Title: Sus scrofa HMGB1 High mobility group protein B1

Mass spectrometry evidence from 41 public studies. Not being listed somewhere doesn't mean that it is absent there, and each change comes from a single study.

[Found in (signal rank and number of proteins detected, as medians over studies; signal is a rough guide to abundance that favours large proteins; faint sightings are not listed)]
- peripheral blood mononuclear cells [no. 44 of 2800 (1 study)]
- airway leukocytes [no. 79 of 2400 (1 study)]
- muscle satellite cells [no. 89 of 2700 (1 study)]
- lung [no. 120 of 4600 (1 study)]
- IPEC-J2 cells (Sus scrofa with Salmonella enterica) [no. 110 of 2100 (1 study)]
- bladder urothelium [no. 56 of 490 (1 study)]
- adenohypophysis [no. 130 of 2600 (1 study)]
- pancreatic ductal organoids [no. 230 of 8300 (1 study)]
- lung lower lobe [no. 150 of 3200 (1 study)]
- right ventricle [no. 190 of 5000 (1 study)]
- left atrium [no. 200 of 5200 (1 study)]
- right atrium [no. 210 of 5200 (1 study)]
- lung upper lobe [no. 160 of 2900 (1 study)]
- lung [no. 190 of 4200 (2 studies, 100 to 280)]
- left ventricle [no. 210 of 5000 (1 study)]
- IPEC-J2 cells [no. 140 of 2000 (1 study)]
- retina [no. 61 of 410 (2 studies)]
- jejunum (Sus scrofa domesticus with Porcine epidemic diarrhea virus) [no. 130 of 1300 (1 study)]
- maxillary alveolar bone [no. 78 of 430 (1 study)]
- jejunum [no. 140 of 1300 (1 study)]
- skeletal muscle [no. 140 of 780 (1 study)]
- pituitary gland [no. 410 of 6400 (1 study)]
- skeletal muscle (thigh) [no. 220 of 1700 (1 study)]
- endometrium [no. 390 of 5100 (1 study)]
- skeletal muscle (upper arm) [no. 220 of 1600 (1 study)]
- pancreas [no. 450 of 6500 (2 studies, 430 to 470)]
- granulosa cells [no. 370 of 3700 (2 studies, 190 to 540)]
- mandibular alveolar bone [no. 130 of 400 (1 study)]
- glomerulus [no. 260 of 1400 (1 study)]
- liver [no. 430 of 3700 (2 studies, 350 to 510)]
- heart left ventricle [no. 350 of 2400 (2 studies, 340 to 350)]
- breast [no. 330 of 2200 (1 study)]
- ileum [no. 440 of 3300 (1 study)]
- skeletal muscle [no. 340 of 1800 (4 studies, 260 to 450)]
- cecum [no. 510 of 3500 (1 study)]
- liver [no. 340 of 1500 (1 study)]
- distal colon [no. 540 of 3200 (1 study)]
- cerebral cortex [no. 650 of 4600 (1 study)]
- triceps brachii muscle [no. 310 of 950 (1 study)]
- kidney [no. 620 of 3300 (1 study)]
- anterior pituitary cells [no. 950 of 6400 (1 study)]
- heart [no. 500 of 1700 (3 studies, 270 to 720)]
- biceps femoris muscle [no. 380 of 910 (1 study)]
- duodenum [no. 790 of 3500 (1 study)]
- proximal colon [no. 840 of 3500 (1 study)]
- caudate nucleus [no. 1100 of 5100 (1 study)]
- fermented sausage (Sus scrofa with Lactococcus lactis) [no. 700 of 1900 (1 study)]
- stomach pylorus [no. 1100 of 3000 (1 study)]
- stomach fundus [no. 950 of 2400 (1 study)]
- oocytes [no. 860 of 1700 (1 study)]
- jejunum [no. 1200 of 3500 (1 study)]

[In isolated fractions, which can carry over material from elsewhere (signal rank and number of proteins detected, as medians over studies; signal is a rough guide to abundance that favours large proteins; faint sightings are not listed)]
- small intestine, decellularized extracellular matrix [no. 37 of 320 (1 study)]
- small intestine, extracellular matrix [no. 61 of 700 (1 study)]
- stomach, decellularized extracellular matrix [no. 130 of 660 (1 study)]
- breast, decellularized extracellular matrix [no. 220 of 1300 (1 study)]
- gastric parietal cells, stimulation-associated vesicles [no. 610 of 2400 (1 study)]
- gastric parietal cells, tubulovesicles [no. 610 of 2400 (1 study)]

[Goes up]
- liver microsomes of Göttingen minipigs | postnatal day 7 vs adult | 1.6× (n=4)
- liver microsomes of Göttingen minipigs | postnatal day 3 vs adult | 2.3× (n=4)
- liver microsomes of Göttingen minipigs | postnatal day 1 vs adult | 2.8× (n=4)
- liver microsomes of Göttingen minipigs | gestational day 108 vs adult | 2.8× (n=4)

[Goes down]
- satellite cells isolated from skeletal muscle of 3-day-old pigs and expanded in culture | differentiated vs proliferating, DMD | 2.1× (n=4)